## glnA Glutamine synthetase, Haloferax volcanii

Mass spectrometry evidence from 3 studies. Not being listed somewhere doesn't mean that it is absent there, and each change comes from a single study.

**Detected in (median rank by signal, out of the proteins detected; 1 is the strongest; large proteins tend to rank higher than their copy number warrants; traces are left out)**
- cultured cells | no. 80 of 2100 (2 studies, 20 to 140)

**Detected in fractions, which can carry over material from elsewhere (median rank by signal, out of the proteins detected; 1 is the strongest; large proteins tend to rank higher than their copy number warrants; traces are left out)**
- cultured cells, membranes | no. 30 of 2200 (1 study)

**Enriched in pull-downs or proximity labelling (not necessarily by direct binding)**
- anti-LonB immunoprecipitates from Haloferax volcanii H26 cells crosslinked in vivo with DSP vs anti-Nep immunoprecipitates from Haloferax volcanii H26 cells crosslinked in vivo with DSP | anti-LonB vs anti-Nep control antibody pull-down, DSP crosslinking | 2.1-fold (n=4)